Homo sapiens TMEM254, Transmembrane protein 254 [Q8TBM7]

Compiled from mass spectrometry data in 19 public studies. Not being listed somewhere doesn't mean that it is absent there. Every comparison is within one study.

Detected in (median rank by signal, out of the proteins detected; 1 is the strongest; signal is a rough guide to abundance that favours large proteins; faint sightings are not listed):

- primary hepatocytes — no. 2400 of 5400 (2 studies, 2100 to 2700)
- sperm — no. 3300 of 6800 (2 studies, 1900 to 4700)
- hepatocytes — no. 2800 of 4600 (2 studies, 2700 to 2800)
- HepG2 cells — no. 4800 of 8500 (3 studies, 4000 to 5900)
- induced pluripotent stem cells — no. 5400 of 8800 (2 studies, 5000 to 5700)

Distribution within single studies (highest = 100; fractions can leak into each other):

- hepatocytes 100, hepatic stellate cells 21, Kupffer cells 17, liver sinusoidal endothelial cells 2

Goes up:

- human HEK293T cells; chronic heat stress 39 °C for 4 days vs 37 °C, Hsp90β knockout: 5× (n=3)
- human induced pluripotent stem cells differentiated into keratinocytes in culture; day 17 of differentiation vs day 0: 4.9× (n=5)
- human MCF7 breast cancer cells; long-term estrogen deprivation vs parental regular medium: 1.6× (n=3)
- human OCI-Ly18 diffuse large B cell lymphoma cells; DOT1L inhibitor plus EZH2 inhibitor vs DMSO: 1.6× (n=4)
- in vitro differentiated human SGBS adipocytes; 10 µM TCBPA vs DMSO (4 days): 2× (n=4)
- in vitro differentiated human SGBS adipocytes; 10 µM TBBPA vs DMSO (8 days): 2.4× (n=4)
- in vitro differentiated human SGBS adipocytes; 10 µM TCBPA vs DMSO (8 days): 2.2× (n=4)
- human SU-DHL-6 diffuse large B cell lymphoma cells; EZH2 inhibitor vs DMSO: 1.5× (n=4)
- human SU-DHL-6 diffuse large B cell lymphoma cells; DOT1L inhibitor plus EZH2 inhibitor vs DMSO: 1.8× (n=4)

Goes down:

- human induced pluripotent stem cells differentiated into keratinocytes in culture; passage 0 vs day 17 of differentiation: 2.8× (n=5)
- human TOV-112D ovarian cancer cells treated with transfection reagent; tRNALeu(TAA) transfection vs no tRNA, both with 100 nM camptothecin: 2.1× (n=3)

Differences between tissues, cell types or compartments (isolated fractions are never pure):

- Homo sapiens; hepatic stellate cells vs hepatocytes: 4.6× lower (n=3)
- Homo sapiens; liver sinusoidal endothelial cells vs hepatocytes: 41× lower (n=3)
- human neural stem cells; nucleus vs cytosol: 1.6× higher (n=4)
- Homo sapiens; whole adipose tissue vs stromal vascular fraction: 4.7× higher (n=7)